NADPH--cytochrome P450 reductase (LOC100781568), Glycine max

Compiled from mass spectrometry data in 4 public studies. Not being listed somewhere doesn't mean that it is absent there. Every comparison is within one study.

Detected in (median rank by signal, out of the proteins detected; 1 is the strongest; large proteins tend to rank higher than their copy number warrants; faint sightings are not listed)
• root  rank 1500 of 5500 (1 study)
• alternative protein food  rank 2100 of 4300 (1 study)
• leaf  rank 3000 of 7200 (1 study)
• radicle  rank 2000 of 3100 (1 study)